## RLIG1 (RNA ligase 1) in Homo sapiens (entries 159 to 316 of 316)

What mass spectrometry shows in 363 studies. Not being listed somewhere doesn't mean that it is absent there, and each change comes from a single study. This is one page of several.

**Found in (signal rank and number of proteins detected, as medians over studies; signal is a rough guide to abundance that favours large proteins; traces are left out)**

* bronchial epithelial cells (Homo sapiens with Severe acute respiratory syndrome-related coronavirus) — #3400 of 5400 (1 study)
* QBI-293 cells — #3900 of 7000 (1 study)
* DLD-1 cells — #4100 of 7800 (4 studies, 1400 to 4800)
* bone marrow mesenchymal stem cells — #3900 of 7100 (1 study)
* head and neck squamous cell carcinoma tumor — #4500 of 9200 (1 study)
* K029A cells — #3800 of 6600 (1 study)
* NCI-H292 cells — #3700 of 6000 (1 study)
* MDA-MB-468 cells — #5000 of 11000 (1 study)
* esophagus — #3700 of 6000 (1 study)
* TT cells — #4300 of 8100 (1 study)
* MCF10A cells — #4100 of 7300 (2 studies, 4000 to 4200)
* Mono-Mac-6 cells — #3700 of 6000 (1 study)
* Huh7 cells — #4200 of 7700 (6 studies, 3700 to 5300)
* U-87 MG cells — #4300 of 7900 (2 studies, 3100 to 5500)
* THP-1 macrophages — #3600 of 5500 (1 study)
* HAP1 cells — #4100 of 7200 (7 studies, 2800 to 5700)
* HFFF-TERT fibroblasts (Homo sapiens with Human betaherpesvirus 5) — #3800 of 6200 (1 study)
* OCI-Ly1 cells — #4400 of 7900 (1 study)
* LNCaP AI cells — #4000 of 6700 (1 study)
* MM6 cells — #3800 of 5900 (1 study)
* pancreatic tumor — #4300 of 7600 (1 study)
* germinal vesicle oocytes — #3800 of 6000 (1 study)
* induced pluripotent stem cells — #4400 of 7900 (4 studies, 1400 to 5600)
* SK-MEL-2 cells — #4400 of 8000 (1 study)
* SH-SY5Y cells — #4500 of 8400 (7 studies, 2100 to 6000)
* MCF7 cells — #4300 of 7300 (6 studies, 2000 to 4900)
* NCI-H929 cells — #4600 of 8500 (1 study)
* NCI-H1975 cells — #4500 of 7900 (1 study)
* JJN-3 cells — #4600 of 8400 (1 study)
* embryoid bodies — #4900 of 9500 (1 study)
* AGS cells — #4100 of 6500 (2 studies, 3600 to 4500)
* CD4+ T cells — #4400 of 7700 (1 study)
* BT-549 cells — #4400 of 7500 (1 study)
* T-ALL cells — #4400 of 7500 (1 study)
* bronchial epithelial cells (Homo sapiens with Severe acute respiratory syndrome coronavirus 2) — #3700 of 5400 (1 study)
* telencephalic organoids — #3900 of 5900 (1 study)
* Huh7 cells (Homo sapiens with MERS coronavirus) — #4200 of 6900 (1 study)
* WM239A cells — #4300 of 7200 (1 study)
* A549 cells (Homo sapiens with Human adenovirus C serotype 5) — #3800 of 5600 (1 study)
* GP2d cells — #4200 of 6700 (1 study)
* HFFF2 cells — #4200 of 6700 (1 study)
* MV4-11 cells — #4000 of 6000 (1 study)
* colon cancer cells — #4100 of 6100 (1 study)
* GSC456 glioblastoma stem cells — #4300 of 7000 (1 study)
* SK-N-BE(2) cells — #4000 of 6000 (1 study)
* foreskin fibroblasts — #4900 of 8800 (1 study)
* SNU-423 cells — #4300 of 6600 (1 study)
* PSN1 cells — #5000 of 8900 (1 study)
* EA.hy926 cells — #4700 of 7900 (2 studies, 3500 to 5900)
* U2OS cells — #4500 of 7200 (4 studies, 1000 to 6900)
* SU.86.86 cells — #4700 of 7900 (1 study)
* osteoblasts — #4500 of 7100 (1 study)
* MDA-MB-231 cells — #4400 of 6600 (9 studies, middle half 3200 to 4900)
* HepG2 cells — #4400 of 6700 (4 studies, 620 to 5500)
* HPAC cells — #4200 of 6100 (1 study)
* gastric cancer cell lines — #4700 of 7500 (1 study)
* OPM-2 cells — #4900 of 8100 (1 study)
* melanoma cells — #4700 of 7400 (1 study)
* NCI-H2030 cells — #4800 of 7900 (1 study)
* LP-1 cells — #4900 of 8100 (1 study)
* TIG-3 cells — #4500 of 6700 (1 study)
* LPS141 cells — #5000 of 8200 (1 study)
* NCI-H1568 cells — #4700 of 7200 (1 study)
* iPSC-derived astrocytes (Homo sapiens with JC polyomavirus) — #4800 of 7600 (1 study)
* HT-29 cells — #5300 of 9100 (3 studies, 3300 to 6500)
* embryonic stem cells — #5300 of 9200 (2 studies, 5100 to 5600)
* glioblastoma cells — #5200 of 8700 (2 studies, 4700 to 5700)
* mesangial cells — #4600 of 6800 (1 study)
* KYSE-270 cells — #5100 of 8300 (1 study)
* SK-MEL-28 cells — #5900 of 11000 (1 study)
* brain endothelial cells — #5300 of 8500 (1 study)
* renal proximal tubular epithelial cells (Homo sapiens with BK polyomavirus) — #5000 of 7500 (1 study)
* HFFF2 cells (Homo sapiens with Human betaherpesvirus 5) — #4700 of 6800 (1 study)
* lung — #5100 of 7800 (2 studies, 2900 to 7300)
* renal proximal tubular epithelial cells — #5100 of 7500 (1 study)
* aortic endothelial cells — #5400 of 8600 (1 study)
* placenta barrier model — #5000 of 7200 (1 study)
* articular chondrocytes — #5000 of 7200 (1 study)
* kidney tubular epithelial cells — #5700 of 9200 (1 study)
* MEL202 R625G-DEG cells — #5300 of 7900 (1 study)
* SW1463 cells — #5700 of 8600 (1 study)
* SEM cells — #5600 of 8100 (1 study)
* kidney endothelial cells — #5800 of 8500 (1 study)
* HMC3 cells — #5700 of 8200 (1 study)
* lung endothelial cells — #5900 of 8500 (1 study)
* prefrontal cortex — #5900 of 8500 (1 study)

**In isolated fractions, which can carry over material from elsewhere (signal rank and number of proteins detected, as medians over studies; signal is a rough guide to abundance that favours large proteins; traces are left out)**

* HEK293F cells, sucrose cushion pellet — #220 of 2000 (1 study)
* HEK293F cells, cytosol — #590 of 2900 (1 study)
* HEK293F cells, microsomes — #700 of 3500 (1 study)
* BEAS-2B cells, nucleus — #850 of 3600 (1 study)
* IMR-90 cells, soluble fraction — #1400 of 7100 (1 study)

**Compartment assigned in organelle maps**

* cytosol — U2OS cells
* stress granule — HEK293 cells

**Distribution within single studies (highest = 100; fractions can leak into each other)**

* pleura cancer cell lines 100, kidney cancer cell lines 90, haematopoietic and lymphoid cancer cell lines 87, prostate cancer cell lines 79, down to ovary cancer cell lines 42
* MDA-MB-231 cells 100, SUM185PE cells 97, BT-549 cells 97, MDA-MB-453 cells 72, down to HCC1937 cells 53
* HL-60 cells 100, Kasumi-1 cells 91, KG-1 cells 71, PLB-985 cells 67, down to MV4-11 cells 22
* HPB-ALL cells 100, TANOUE cells 76, MOLT-4 cells 70, Jurkat cells 70, down to COG-LL-355h cells 34
* TT cells 100, SU.86.86 cells 80, KYSE-270 cells 56, COR-L24 cells 16
* HCT116 cells 100, HEK293T cells 87, RPE1 cells 70, U2OS cells 55
* HuH-1 cells 100, HLF cells 93, HLE cells 79, PLC/PRF/5 cells 70, down to Hep3B cells 26
* SK-MEL-147 cells 100, BLM cells 63, Jurkat cells 56, SK-MEL-2 cells 54, down to MCF7 cells 21
* HuH-1 cells 100, HLF cells 92, HLE cells 78, PLC/PRF/5 cells 69, down to Hep3B cells 26
* MOLM-16 cells 100, K562 cells 72, NOMO-1 cells 34

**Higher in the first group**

* human 22Rv1 prostate cancer cells vs human RWPE-1 benign prostate epithelial cells; 22Rv1 prostate cancer cells vs benign RWPE-1 cells, both in MEM: 1.7x (n=3)
* human A549-ACE2 cells; SARS-CoV-2 infection (24 h) vs uninfected: 1.7x (n=2)
* primary B cells isolated from human peripheral blood and cultured; EBV infection (2 days) vs uninfected: 1.4x (n=3)
* primary B cells isolated from human peripheral blood and cultured; EBV infection (4 days) vs uninfected: 1.6x (n=3)
* primary B cells isolated from human peripheral blood and cultured; EBV infection (7 days) vs uninfected: 1.4x (n=3)
* human HCT116 cells; indisulam (24 h) vs DMSO: 1.6x (n=6)
* human K029A melanoma cells; chronic BRAF-inhibitor resistant vs parental, both DMSO-treated: 1.9x (n=3)
* liver tissue from patients with hepatocellular carcinoma; hepatocellular carcinoma tumor vs adjacent non-tumor tissue: 1.7x (n=124)
* human LM3 hepatocellular carcinoma cells; MALAT1 knockdown vs negative control: quantified only in MALAT1 knockdown (n=3)
* human LNCaP prostate cancer cells vs human RWPE-1 benign prostate epithelial cells; LNCaP prostate cancer cells vs benign RWPE-1 cells, both in MEM: 1.8x (n=3)
* formalin-fixed paraffin-embedded testis biopsies from men with azoospermia; hypospermatogenesis vs obstructive azoospermia with normal spermatogenesis: 3.3x (n=9)
* formalin-fixed paraffin-embedded testis biopsies from men with azoospermia; Sertoli cell only syndrome vs obstructive azoospermia with normal spermatogenesis: 4.2x (n=9)

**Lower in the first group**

* human A549 lung adenocarcinoma cells pre-treated with interferon alpha; RTCB knockout vs non-targeting control, both pre-treated with interferon alpha: quantified only in NTC control (n=4)
* primary normal human bronchial epithelial cells (NHBE) grown in culture; SARS-CoV-2 infection vs mock, both vehicle-treated: 1.5x (n=6)
* human HEK293T cells; chronic heat stress 39 °C for 1 day vs 37 °C, wild type: 3.3x (n=3)
* human HEK293T cells; chronic heat stress 39 °C for 4 days vs 37 °C, wild type: 4.7x (n=3)
* human HEK293T cells; chronic heat stress 39 °C for 1 day vs 37 °C, Hsp90α knockout: 4.5x (n=3)
* human HEK293T cells; chronic heat stress 39 °C for 4 days vs 37 °C, Hsp90α knockout: 5.1x (n=3); this study has 2 more such comparisons
* human HEK293T cells; MLN4924 vs DMSO in complete medium: 1.9x (n=4)
* human HEK293T cells; MLN4924 vs DMSO in cysteine-free medium: 1.8x (n=4)
* human hematopoietic stem cells cultured ex vivo; day 11 vs day 7 of culture: 2.7x (n=4)
* human imBMEP-A immortalized bone marrow erythroid progenitor cells; day 7 vs day 0 of differentiation: 2.6x (n=8)
* human hiPSC-derived Ngn2-induced neurons vs human hiPSCs; Ngn2-induced neurons (18 days) vs hiPSCs: 2.2x (n=2)
* H9 human embryonic stem cells differentiating into induced neurons by NGN2 induction; day 12 vs day 0 of neuronal differentiation: 1.3x (n=2)
* human iPSC-derived cells carrying doxycycline-inducible NGN2, cultured feeder-free; day 7 of neuronal induction vs undifferentiated iPSCs: 3.8x (n=3)
* human iPSC-derived cells carrying doxycycline-inducible NGN2, cultured feeder-free; day 14 of neuronal induction vs undifferentiated iPSCs: 2.2x (n=3)
* human induced pluripotent stem cells 201B7 vs human dermal fibroblasts HDF1388 in culture; iPSC 201B7 vs parental dermal fibroblasts: 2x (n=3)
* human Ff-I01 iPSCs differentiated into hepatocyte-like cells in 2D culture; day 7 of differentiation vs day 0 iPSCs: 1.8x (n=3)
* human Ff-I01 iPSCs differentiated into hepatocyte-like cells in 2D culture; day 9 of differentiation vs day 0 iPSCs: 2x (n=3)
* human Ff-I01 iPSCs differentiated into hepatocyte-like cells in 2D culture; day 11 of differentiation vs day 0 iPSCs: 2.3x (n=3)
* human Ff-I01 iPSCs differentiated into hepatocyte-like cells in 2D culture; day 13 of differentiation vs day 0 iPSCs: 2.2x (n=3)
* human K029A melanoma cells; pitavastatin (24 h) vs DMSO, in BRAF-inhibitor resistant cells: 1.4x (n=3)
* human K562 cells with SNORD127 gene inactivated; PMA vs untreated, in SNORD127-inactivated cells: 2.3x (n=3)
* human K562 cells with SNORD98 gene inactivated; PMA vs untreated, in SNORD98-inactivated cells: 1.5x (n=4)
* immortalized human KM155C25 skeletal muscle satellite cells; differentiation day 1 (24 h) vs proliferating myoblasts (day -1): 1.4x (n=3)
* human MCF7 breast cancer cells; long-term estrogen deprivation vs parental regular medium: 1.7x (n=3)
* human MDA-MB-231 breast cancer cells; palbociclib (7 days) vs DMSO, in serum-containing medium: 1.3x (n=2)
* human PaTu-8902 pancreatic cancer cells; 5 uM brequinar (24 h) vs DMSO: 1.4x (n=3)
* human PaTu-8988T pancreatic cancer cells; 5 uM brequinar (24 h) vs DMSO: 1.4x (n=3)
* human PC3 cells; compound T (48 h) vs DMSO: 1.7x (n=3)
* patient-derived organoids from metastatic prostate cancer (line B110L); olaparib plus abiraterone (24 h) vs untreated: 2.8x (n=2)
* patient-derived organoids from metastatic prostate cancer (line B110L); olaparib plus abiraterone vs olaparib alone (24 h): 2.3x (n=2)
* human ReNcell neural stem cells differentiated into neurons; day 3 vs day 0 of neuronal induction, 2D culture: 1.4x (n=2)
* human SH-SY5Y neuroblastoma cells; differentiated vs undifferentiated, wild type: 1.6x (n=3)
* human SH-SY5Y neuroblastoma cells; retinoic acid in 10% FBS for 6 days vs undifferentiated: 2.2x (n=3)
* human SH-SY5Y neuroblastoma cells; retinoic acid then retinoic acid plus TPA in 10% FBS for 6 days vs undifferentiated: 2.2x (n=3)
* human SH-SY5Y neuroblastoma cells; retinoic acid in 3% FBS for 6 days vs undifferentiated: 2.2x (n=3)
* human SH-SY5Y neuroblastoma cells; retinoic acid then retinoic acid plus TPA in 3% FBS for 6 days vs undifferentiated: 2.3x (n=3)

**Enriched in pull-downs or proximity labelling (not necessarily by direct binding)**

* streptavidin pull-downs of biotinylated proteins from human HEK293 (Flp-In T-REx) cells expressing PSMA4-miniTurbo vs streptavidin pull-downs of biotinylated proteins from human HEK293 (Flp-In T-REx) cells expressing miniTurbo alone; PSMA4-miniTurbo pull-down vs miniTurbo-only control pull-down, both untreated: 7.2x (n=4)
* streptavidin pull-downs of biotinylated proteins from human HEK293T cells expressing BioID-Myc constructs; BioID-Myc-EYA4 pull-down vs BioID-Myc alone: 3x (n=4)

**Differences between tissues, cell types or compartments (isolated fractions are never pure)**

* Homo sapiens CD4+ T cells; nucleus vs cytosol, resting cells: 6.7x lower (n=3)
* Homo sapiens CD4+ T cells; membrane/organelle fraction vs cytosol, resting cells: 2.6x lower (n=3)
* Homo sapiens; HLE cells vs PH5CH hepatocytes: 2.6x higher (n=3)
* Homo sapiens; hiPS cells vs HEK293 cells, both carrying inducible KRAB-dCas9: 5.6x lower (n=3)

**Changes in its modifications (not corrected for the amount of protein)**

* S6 phosphorylation (Q8N999): human BL-2 Burkitt lymphoma cells; 30 min anti-IgM stimulation vs unstimulated, both with DMSO solvent: 1.8x higher (n=2)